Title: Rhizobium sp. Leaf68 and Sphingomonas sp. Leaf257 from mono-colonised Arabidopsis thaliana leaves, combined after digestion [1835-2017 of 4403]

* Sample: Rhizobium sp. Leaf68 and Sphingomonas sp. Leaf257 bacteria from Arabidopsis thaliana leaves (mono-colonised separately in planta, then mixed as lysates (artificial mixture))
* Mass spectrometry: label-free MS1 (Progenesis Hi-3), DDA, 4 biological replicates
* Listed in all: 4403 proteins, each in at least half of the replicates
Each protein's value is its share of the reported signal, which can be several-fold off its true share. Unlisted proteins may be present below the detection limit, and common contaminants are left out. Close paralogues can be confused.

1835. Uncharacterized metal-dependent hydrolase YcfH (1736309.3.peg.2391) from Sphingomonas sp. Leaf257 [52 ppm]
1836. CobW GTPase involved in cobalt insertion for B12 biosynthesis (1736231.3.peg.3872) from Rhizobium sp. Leaf68 [52 ppm]
1837. Xylose isomerase (EC 5.3.1.5) (1736231.3.peg.1263) from Rhizobium sp. Leaf68 [52 ppm]
1838. ABC transporter, ATP-binding protein (cluster 3, basic aa/glutamine/opines) (1736231.3.peg.3560) from Rhizobium sp. Leaf68 [52 ppm]
1839. Carboxynorspermidine synthase (EC 1.5.1.43) (1736231.3.peg.1138) from Rhizobium sp. Leaf68 [51 ppm]
1840. Phosphoribosylformimino-5-aminoimidazole carboxamide ribotide isomerase (EC 5.3.1.16) (1736309.3.peg.401) from Sphingomonas sp. Leaf257 [51 ppm]
1841. Low-specificity L-threonine aldolase (EC 4.1.2.48) (1736309.3.peg.1025) from Sphingomonas sp. Leaf257 [51 ppm]
1842. Fumarylacetoacetate hydrolase family protein (1736231.3.peg.3793) from Rhizobium sp. Leaf68 [51 ppm]
1843. Thioredoxin reductase (EC 1.8.1.9) (1736309.3.peg.1533) from Sphingomonas sp. Leaf257 [51 ppm]
1844. Dethiobiotin synthase BioD (EC 6.3.3.3) (1736309.3.peg.3032) from Sphingomonas sp. Leaf257 [51 ppm]
1845. Peptide chain release factor 3 (1736309.3.peg.2969) from Sphingomonas sp. Leaf257 [51 ppm]
1846. hypothetical protein (1736231.3.peg.115) from Rhizobium sp. Leaf68 [51 ppm]
1847. Lipoprotein-releasing system ATP-binding protein LolD (1736309.3.peg.3435) from Sphingomonas sp. Leaf257 [51 ppm]
1848. hypothetical protein (1736309.3.peg.1288) from Sphingomonas sp. Leaf257 [51 ppm]
1849. FOG: TPR repeat, SEL1 subfamily (1736231.3.peg.1495) from Rhizobium sp. Leaf68 [51 ppm]
1850. Protein containing transglutaminase-like domain, putative cysteine protease (1736309.3.peg.487) from Sphingomonas sp. Leaf257 [51 ppm]
1851. Excinuclease ABC subunit A paralog of unknown function (1736309.3.peg.2061) from Sphingomonas sp. Leaf257 [51 ppm]
1852. dTDP-glucose 4,6-dehydratase (EC 4.2.1.46) (1736231.3.peg.4062) from Rhizobium sp. Leaf68 [51 ppm]
1853. Lipoprotein releasing system transmembrane protein LolC/LolE (1736231.3.peg.409) from Rhizobium sp. Leaf68 [51 ppm]
1854. 1-deoxy-D-xylulose 5-phosphate reductoisomerase (EC 1.1.1.267) (1736309.3.peg.4226) from Sphingomonas sp. Leaf257 [50 ppm]
1855. Free methionine-(R)-sulfoxide reductase, contains GAF domain (1736309.3.peg.1757) from Sphingomonas sp. Leaf257 [50 ppm]
1856. Hypothetical protein Oant_0359 (1736231.3.peg.3275) from Rhizobium sp. Leaf68 [50 ppm]
1857. FIG00636652: hypothetical protein (1736309.3.peg.1712) from Sphingomonas sp. Leaf257 [50 ppm]
1858. Cytidine deaminase (EC 3.5.4.5) (1736309.3.peg.244) from Sphingomonas sp. Leaf257 [50 ppm]
1859. Adenine phosphoribosyltransferase (EC 2.4.2.7) (1736231.3.peg.1809) from Rhizobium sp. Leaf68 [50 ppm]
1860. Uricase (urate oxidase) (EC 1.7.3.3) (1736231.3.peg.1707) from Rhizobium sp. Leaf68 [50 ppm]
1861. Metal-dependent hydrolases of the beta-lactamase superfamily I (1736231.3.peg.3645) from Rhizobium sp. Leaf68 [50 ppm]
1862. N-acetylmuramoyl-L-alanine amidase (EC 3.5.1.28) (1736309.3.peg.1706) from Sphingomonas sp. Leaf257 [50 ppm]
1863. hypothetical protein (1736309.3.peg.350) from Sphingomonas sp. Leaf257 [50 ppm]
1864. Fructokinase (EC 2.7.1.4) (1736231.3.peg.3115) from Rhizobium sp. Leaf68 [50 ppm]
1865. Putative reductase (1736309.3.peg.547) from Sphingomonas sp. Leaf257 [50 ppm]
1866. 3-dehydroquinate dehydratase II (EC 4.2.1.10) (1736309.3.peg.4117) from Sphingomonas sp. Leaf257 [50 ppm]
1867. probable periplasmic protein Cj0610c {imported} (1736231.3.peg.1458) from Rhizobium sp. Leaf68 [49 ppm]
1868. hypothetical protein (1736309.3.peg.1459) from Sphingomonas sp. Leaf257 [49 ppm]
1869. ABC transporter, substrate-binding protein (cluster 1, maltose/g3p/polyamine/iron) (1736231.3.peg.539) from Rhizobium sp. Leaf68 [49 ppm]
1870. Isocitrate lyase (EC 4.1.3.1) (1736231.3.peg.1050) from Rhizobium sp. Leaf68 [49 ppm]
1871. Alanylphosphatidylglycerol hydrolase, periplasmic (1736231.3.peg.3550) from Rhizobium sp. Leaf68 [49 ppm]
1872. hypothetical protein (1736231.3.peg.4271) from Rhizobium sp. Leaf68 [49 ppm]
1873. Putative glycosyltransferase (1736309.3.peg.1081) from Sphingomonas sp. Leaf257 [49 ppm]
1874. hypothetical protein (1736309.3.peg.129) from Sphingomonas sp. Leaf257 [49 ppm]
1875. Ferrochelatase, protoheme ferro-lyase (EC 4.99.1.1) (1736309.3.peg.904) from Sphingomonas sp. Leaf257 [49 ppm]
1876. Maltodextrin glucosidase (EC 3.2.1.20) (1736309.3.peg.3722) from Sphingomonas sp. Leaf257 [49 ppm]
1877. GcrA cell cycle regulator (1736231.3.peg.4540) from Rhizobium sp. Leaf68 [49 ppm]
1878. Bll0480 protein (1736231.3.peg.3768) from Rhizobium sp. Leaf68 [49 ppm]
1879. Periplasmic aromatic aldehyde oxidoreductase, FAD binding subunit YagS (1736231.3.peg.2845) from Rhizobium sp. Leaf68 [49 ppm]
1880. Molybdenum ABC transporter, substrate-binding protein ModA (1736231.3.peg.3628) from Rhizobium sp. Leaf68 [49 ppm]
1881. Transcriptional regulator AmpR, LysR family (1736309.3.peg.3448) from Sphingomonas sp. Leaf257 [49 ppm]
1882. Polyphosphate glucokinase (EC 2.7.1.63) (1736231.3.peg.2773) from Rhizobium sp. Leaf68 [48 ppm]
1883. Methenyltetrahydrofolate cyclohydrolase (EC 3.5.4.9) / Methylenetetrahydrofolate dehydrogenase (NADP+) (EC 1.5.1.5) (1736231.3.peg.1067) from Rhizobium sp. Leaf68 [48 ppm]
1884. 1736309.3.peg.149 from Sphingomonas sp. Leaf257 [48 ppm]
1885. hypothetical protein (1736309.3.peg.2303) from Sphingomonas sp. Leaf257 [48 ppm]
1886. hypothetical protein (1736231.3.peg.446) from Rhizobium sp. Leaf68 [48 ppm]
1887. Cysteinyl-tRNA synthetase (EC 6.1.1.16) (1736309.3.peg.70) from Sphingomonas sp. Leaf257 [48 ppm]
1888. Tripartite tricarboxylate transporter TctC family (1736231.3.peg.3183) from Rhizobium sp. Leaf68 [48 ppm]
1889. Diaminopimelate decarboxylase (EC 4.1.1.20) (1736231.3.peg.4100) from Rhizobium sp. Leaf68 [48 ppm]
1890. hypothetical protein (1736309.3.peg.1045) from Sphingomonas sp. Leaf257 [48 ppm]
1891. hypothetical protein (1736231.3.peg.131) from Rhizobium sp. Leaf68 [48 ppm]
1892. Sensor kinase (1736231.3.peg.96) from Rhizobium sp. Leaf68 [48 ppm]
1893. Uncharacterized glycosyl hyrdrolase YieL (1736231.3.peg.653) from Rhizobium sp. Leaf68 [48 ppm]
1894. Methylmalonyl-CoA mutase (EC 5.4.99.2) / B12 binding domain of Methylmalonyl-CoA mutase (EC 5.4.99.2) (1736231.3.peg.4140) from Rhizobium sp. Leaf68 [48 ppm]
1895. UDP-glucose 6-dehydrogenase (EC 1.1.1.22) (1736231.3.peg.1155) from Rhizobium sp. Leaf68 [48 ppm]
1896. Universal stress protein F (1736231.3.peg.734) from Rhizobium sp. Leaf68 [48 ppm]
1897. T6SS component TssC (ImpC/VipB) (1736231.3.peg.2919) from Rhizobium sp. Leaf68 [48 ppm]
1898. Transcriptional regulator, IclR family (1736309.3.peg.3728) from Sphingomonas sp. Leaf257 [48 ppm]
1899. S-formylglutathione hydrolase (EC 3.1.2.12) (1736309.3.peg.2057) from Sphingomonas sp. Leaf257 [48 ppm]
1900. Putative DNA-binding protein (1736309.3.peg.1891) from Sphingomonas sp. Leaf257 [48 ppm]
1901. Protein translocase subunit SecE (1736309.3.peg.1477) from Sphingomonas sp. Leaf257 [48 ppm]
1902. hypothetical protein (1736309.3.peg.3887) from Sphingomonas sp. Leaf257 [48 ppm]
1903. hypothetical protein (1736309.3.peg.390) from Sphingomonas sp. Leaf257 [48 ppm]
1904. Lysine decarboxylase family (1736231.3.peg.589) from Rhizobium sp. Leaf68 [47 ppm]
1905. Protein-methionine-sulfoxide reductase catalytic subunit MsrP (1736231.3.peg.2112) from Rhizobium sp. Leaf68 [47 ppm]
1906. Dienelactone hydrolase family protein (1736309.3.peg.694) from Sphingomonas sp. Leaf257 [47 ppm]
1907. Transcriptional regulator, AsnC family (1736231.3.peg.3624) from Rhizobium sp. Leaf68 [47 ppm]
1908. Glycerol ABC transporter, ATP-binding protein GlpT (1736231.3.peg.2488) from Rhizobium sp. Leaf68 [47 ppm]
1909. Altronate dehydratase (EC 4.2.1.7) (1736231.3.peg.3887) from Rhizobium sp. Leaf68 [47 ppm]
1910. FIG041266: ATP-dependent nuclease subunit B (1736231.3.peg.3926) from Rhizobium sp. Leaf68 [47 ppm]
1911. Bis(5'-nucleosyl)-tetraphosphatase (asymmetrical) (EC 3.6.1.17) (1736309.3.peg.405) from Sphingomonas sp. Leaf257 [47 ppm]
1912. Glutathione S-transferase (EC 2.5.1.18) (1736231.3.peg.2167) from Rhizobium sp. Leaf68 [47 ppm]
1913. hypothetical protein (1736309.3.peg.4034) from Sphingomonas sp. Leaf257 [47 ppm]
1914. hypothetical protein (1736231.3.peg.2509) from Rhizobium sp. Leaf68 [47 ppm]
1915. hypothetical protein (1736309.3.peg.2313) from Sphingomonas sp. Leaf257 [47 ppm]
1916. hypothetical protein (1736231.3.peg.2632) from Rhizobium sp. Leaf68 [47 ppm]
1917. FIG003603: membrane protein, putative (1736231.3.peg.1784) from Rhizobium sp. Leaf68 [46 ppm]
1918. ATP-DEPENDENT PROTEASE SUBUNIT (1736231.3.peg.316) from Rhizobium sp. Leaf68 [46 ppm]
1919. 1,4-lactonase (EC 3.1.1.25) (1736231.3.peg.976) from Rhizobium sp. Leaf68 [46 ppm]
1920. D-alanine--D-alanine ligase (EC 6.3.2.4) (1736309.3.peg.1866) from Sphingomonas sp. Leaf257 [46 ppm]
1921. LSU rRNA pseudouridine(955/2504/2580) synthase (EC 5.4.99.24) (1736309.3.peg.1419) from Sphingomonas sp. Leaf257 [46 ppm]
1922. Cold shock protein of CSP family (1736231.3.peg.1842) from Rhizobium sp. Leaf68 [46 ppm]
1923. hypothetical protein (1736231.3.peg.4334) from Rhizobium sp. Leaf68 [46 ppm]
1924. Chromosomal replication initiator protein DnaA (1736309.3.peg.52) from Sphingomonas sp. Leaf257 [46 ppm]
1925. hypothetical protein (1736309.3.peg.577) from Sphingomonas sp. Leaf257 [46 ppm]
1926. 2-polyprenyl-6-methoxyphenol hydroxylase (1736231.3.peg.251) from Rhizobium sp. Leaf68 [46 ppm]
1927. Transcriptional regulator, LacI family (1736309.3.peg.998) from Sphingomonas sp. Leaf257 [46 ppm]
1928. DNA repair protein RadA (1736309.3.peg.2397) from Sphingomonas sp. Leaf257 [46 ppm]
1929. Scaffold protein for [4Fe-4S] cluster assembly ApbC, MRP-like (1736309.3.peg.3128) from Sphingomonas sp. Leaf257 [46 ppm]
1930. NADH-ubiquinone oxidoreductase chain H (EC 1.6.5.3) (1736309.3.peg.3686) from Sphingomonas sp. Leaf257 [46 ppm]
1931. Pentapeptide repeat family protein (1736231.3.peg.683) from Rhizobium sp. Leaf68 [46 ppm]
1932. Glucosamine-6-phosphate deaminase [isomerizing], alternative (EC 3.5.99.6) (1736309.3.peg.3733) from Sphingomonas sp. Leaf257 [46 ppm]
1933. N-acetylglucosamine-1-phosphate uridyltransferase (EC 2.7.7.23) / Glucosamine-1-phosphate N-acetyltransferase (EC 2.3.1.157) (1736231.3.peg.1902) from Rhizobium sp. Leaf68 [45 ppm]
1934. 5-deoxy-glucuronate isomerase (EC 5.3.1.30) (1736231.3.peg.3521) from Rhizobium sp. Leaf68 [45 ppm]
1935. Transcriptional regulator, AcrR family (1736231.3.peg.1464) from Rhizobium sp. Leaf68 [45 ppm]
1936. Antitoxin HigA (1736231.3.peg.1643) from Rhizobium sp. Leaf68 [45 ppm]
1937. Hydrolase, haloacid delahogenase-like family (1736309.3.peg.1775) from Sphingomonas sp. Leaf257 [45 ppm]
1938. hypothetical protein (1736231.3.peg.1766) from Rhizobium sp. Leaf68 [45 ppm]
1939. Glutathione S-transferase, omega (EC 2.5.1.18) (1736309.3.peg.1984) from Sphingomonas sp. Leaf257 [45 ppm]
1940. Outer membrane lipoprotein carrier protein LolA (1736309.3.peg.3895) from Sphingomonas sp. Leaf257 [45 ppm]
1941. Alkanal monooxygenase alpha chain (EC 1.14.14.3) (1736231.3.peg.2493) from Rhizobium sp. Leaf68 [45 ppm]
1942. Decaprenyl diphosphate synthase (EC 2.5.1.91) (1736309.3.peg.1485) from Sphingomonas sp. Leaf257 [45 ppm]
1943. PTS system permease (IIAMan), nitrogen regulatory IIA protein (1736309.3.peg.2348) from Sphingomonas sp. Leaf257 [45 ppm]
1944. tRNA(1)(Val) (adenine(37)-N(6))-methyltransferase (EC 2.1.1.223) (1736231.3.peg.950) from Rhizobium sp. Leaf68 [45 ppm]
1945. TonB-dependent receptor (1736309.3.peg.1763) from Sphingomonas sp. Leaf257 [45 ppm]
1946. Threonine dehydrogenase and related Zn-dependent dehydrogenases (1736231.3.peg.2360) from Rhizobium sp. Leaf68 [45 ppm]
1947. Propionyl-CoA carboxylase biotin-containing subunit (EC 6.4.1.3) (1736231.3.peg.3526) from Rhizobium sp. Leaf68 [45 ppm]
1948. MBL-fold metallo-hydrolase superfamily (1736309.3.peg.536) from Sphingomonas sp. Leaf257 [45 ppm]
1949. LSU ribosomal protein L20p (1736231.3.peg.3414) from Rhizobium sp. Leaf68 [45 ppm]
1950. Gluconolactonase (EC 3.1.1.17) (1736309.3.peg.83) from Sphingomonas sp. Leaf257 [45 ppm]
1951. hypothetical protein (1736231.3.peg.2384) from Rhizobium sp. Leaf68 [44 ppm]
1952. Multimodular transpeptidase-transglycosylase (EC 2.4.1.129) (EC 3.4.-.-) (1736309.3.peg.3097) from Sphingomonas sp. Leaf257 [44 ppm]
1953. Transcription termination protein NusB (1736231.3.peg.3284) from Rhizobium sp. Leaf68 [44 ppm]
1954. 1736309.3.peg.3194 from Sphingomonas sp. Leaf257 [44 ppm]
1955. Predicted transcriptional regulator of N-Acetylglucosamine utilization, GntR family (1736309.3.peg.3734) from Sphingomonas sp. Leaf257 [44 ppm]
1956. Transcriptional regulator, IclR family (1736231.3.peg.3997) from Rhizobium sp. Leaf68 [44 ppm]
1957. Quinolinate phosphoribosyltransferase [decarboxylating] (EC 2.4.2.19) (1736309.3.peg.4137) from Sphingomonas sp. Leaf257 [44 ppm]
1958. Oligoendopeptidase F-like protein (1736231.3.peg.1474) from Rhizobium sp. Leaf68 [44 ppm]
1959. Urease accessory protein UreE (1736231.3.peg.1639) from Rhizobium sp. Leaf68 [44 ppm]
1960. Ureidoglycolate dehydrogenase (EC 1.1.1.154) (1736231.3.peg.3423) from Rhizobium sp. Leaf68 [44 ppm]
1961. Aspartate carbamoyltransferase (EC 2.1.3.2) (1736309.3.peg.1808) from Sphingomonas sp. Leaf257 [44 ppm]
1962. FIG140336: TPR domain protein (1736231.3.peg.3341) from Rhizobium sp. Leaf68 [44 ppm]
1963. Glutathione-independent formaldehyde dehydrogenase (EC 1.2.1.46) (1736231.3.peg.3254) from Rhizobium sp. Leaf68 [44 ppm]
1964. Flavoredoxin (1736231.3.peg.3221) from Rhizobium sp. Leaf68 [44 ppm]
1965. Phosphoglucosamine mutase (EC 5.4.2.10) (1736231.3.peg.1545) from Rhizobium sp. Leaf68 [44 ppm]
1966. Hydrolase (1736309.3.peg.3635) from Sphingomonas sp. Leaf257 [44 ppm]
1967. DNA polymerase III delta prime subunit (EC 2.7.7.7) (1736309.3.peg.1252) from Sphingomonas sp. Leaf257 [44 ppm]
1968. 2'-5' RNA ligase (1736309.3.peg.144) from Sphingomonas sp. Leaf257 [43 ppm]
1969. Ribonuclease D (EC 3.1.26.3) (1736231.3.peg.4413) from Rhizobium sp. Leaf68 [43 ppm]
1970. hypothetical protein (1736231.3.peg.2533) from Rhizobium sp. Leaf68 [43 ppm]
1971. RidA/YER057c/UK114 superfamily, group 3 (1736309.3.peg.2586) from Sphingomonas sp. Leaf257 [43 ppm]
1972. 1736231.3.peg.2395 from Rhizobium sp. Leaf68 [43 ppm]
1973. Transcriptional regulator AglR, LacI family (1736231.3.peg.1066) from Rhizobium sp. Leaf68 [43 ppm]
1974. DNA translocase FtsK (1736231.3.peg.3274) from Rhizobium sp. Leaf68 [43 ppm]
1975. 16S rRNA (cytosine(1402)-N(4))-methyltransferase (EC 2.1.1.199) (1736309.3.peg.1878) from Sphingomonas sp. Leaf257 [43 ppm]
1976. Ubiquinol-cytochrome C reductase iron-sulfur subunit (EC 1.10.2.2) (1736309.3.peg.730) from Sphingomonas sp. Leaf257 [43 ppm]
1977. Propionyl-CoA carboxylase carboxyl transferase subunit (EC 6.4.1.3) (1736231.3.peg.3527) from Rhizobium sp. Leaf68 [43 ppm]
1978. Peptidyl-prolyl cis-trans isomerase PpiD (EC 5.2.1.8) (1736231.3.peg.2219) from Rhizobium sp. Leaf68 [43 ppm]
1979. Transcriptional regulator PA2737, MerR family (1736231.3.peg.517) from Rhizobium sp. Leaf68 [43 ppm]
1980. FAD-dependent oxidoreductase (1736231.3.peg.3625) from Rhizobium sp. Leaf68 [43 ppm]
1981. hypothetical protein (1736309.3.peg.1202) from Sphingomonas sp. Leaf257 [42 ppm]
1982. Membrane protein involved in aromatic hydrocarbon degradation (1736231.3.peg.2455) from Rhizobium sp. Leaf68 [42 ppm]
1983. NAD/NADP dependent oxidoreductase (1736231.3.peg.582) from Rhizobium sp. Leaf68 [42 ppm]
1984. Polyphosphate kinase (EC 2.7.4.1) (1736231.3.peg.4417) from Rhizobium sp. Leaf68 [42 ppm]
1985. FolM Alternative dihydrofolate reductase 1 (1736231.3.peg.4431) from Rhizobium sp. Leaf68 [42 ppm]
1986. D-xylose proton-symporter XylE (1736309.3.peg.997) from Sphingomonas sp. Leaf257 [42 ppm]
1987. hypothetical protein (1736231.3.peg.2379) from Rhizobium sp. Leaf68 [42 ppm]
1988. Putative phosphatase (1736231.3.peg.652) from Rhizobium sp. Leaf68 [42 ppm]
1989. UDP-glucose 4-epimerase (EC 5.1.3.2) (1736231.3.peg.1142) from Rhizobium sp. Leaf68 [42 ppm]
1990. HTH-type transcriptional regulator PetP (1736309.3.peg.4188) from Sphingomonas sp. Leaf257 [42 ppm]
1991. hypothetical protein (1736231.3.peg.2968) from Rhizobium sp. Leaf68 [42 ppm]
1992. hypothetical protein (1736309.3.peg.2368) from Sphingomonas sp. Leaf257 [42 ppm]
1993. Signal peptidase I (EC 3.4.21.89) (1736309.3.peg.423) from Sphingomonas sp. Leaf257 [42 ppm]
1994. Choline binding ABC transport system ATP-binding protein ChoV (1736231.3.peg.1749) from Rhizobium sp. Leaf68 [42 ppm]
1995. 1736309.3.peg.3264 from Sphingomonas sp. Leaf257 [42 ppm]
1996. UDP-N-acetylglucosamine--N-acetylmuramyl-(pentapeptide) pyrophosphoryl-undecaprenol N-acetylglucosamine transferase (EC 2.4.1.227) (1736231.3.peg.1964) from Rhizobium sp. Leaf68 [42 ppm]
1997. Gfa-like protein (1736231.3.peg.427) from Rhizobium sp. Leaf68 [42 ppm]
1998. Pyruvate dehydrogenase (quinone) (EC 1.2.5.1) (1736231.3.peg.2870) from Rhizobium sp. Leaf68 [41 ppm]
1999. DNA polymerase I (EC 2.7.7.7) (1736231.3.peg.3178) from Rhizobium sp. Leaf68 [41 ppm]
2000. D-galactose 1-dehydrogenase (EC 1.1.1.48) (1736231.3.peg.532) from Rhizobium sp. Leaf68 [41 ppm]
2001. hypothetical protein (1736309.3.peg.4076) from Sphingomonas sp. Leaf257 [41 ppm]
2002. Inosose dehydratase (EC 4.2.1.44) (1736231.3.peg.3522) from Rhizobium sp. Leaf68 [41 ppm]
2003. Na+-driven multidrug efflux pump (1736309.3.peg.3411) from Sphingomonas sp. Leaf257 [41 ppm]
2004. Arylesterase precursor (EC 3.1.1.2) (1736231.3.peg.3737) from Rhizobium sp. Leaf68 [41 ppm]
2005. putative membrane protein (1736231.3.peg.1280) from Rhizobium sp. Leaf68 [41 ppm]
2006. Alpha-N-acetylglucosaminidase (EC 3.2.1.50) (1736309.3.peg.4274) from Sphingomonas sp. Leaf257 [41 ppm]
2007. hypothetical protein (1736231.3.peg.1412) from Rhizobium sp. Leaf68 [41 ppm]
2008. Glucoamylase (EC 3.2.1.3) (1736309.3.peg.2443) from Sphingomonas sp. Leaf257 [41 ppm]
2009. Imidazole glycerol phosphate synthase amidotransferase subunit HisH (1736231.3.peg.3942) from Rhizobium sp. Leaf68 [41 ppm]
2010. Type I restriction-modification system, restriction subunit R (EC 3.1.21.3) (1736231.3.peg.4315) from Rhizobium sp. Leaf68 [41 ppm]
2011. 1736309.3.peg.913 from Sphingomonas sp. Leaf257 [41 ppm]
2012. 2-isopropylmalate synthase (EC 2.3.3.13) (1736231.3.peg.1773) from Rhizobium sp. Leaf68 [41 ppm]
2013. Polyketide synthase modules and related proteins (1736309.3.peg.208) from Sphingomonas sp. Leaf257 [41 ppm]
2014. Adenine deaminase (EC 3.5.4.2) (1736231.3.peg.1745) from Rhizobium sp. Leaf68 [41 ppm]
2015. N-acetylornithine aminotransferase (EC 2.6.1.11) (1736231.3.peg.4539) from Rhizobium sp. Leaf68 [41 ppm]
2016. Phosphate ABC transporter, ATP-binding protein PstB (TC 3.A.1.7.1) (1736309.3.peg.2476) from Sphingomonas sp. Leaf257 [41 ppm]
2017. Signal recognition particle protein Ffh (1736231.3.peg.3767) from Rhizobium sp. Leaf68 [41 ppm]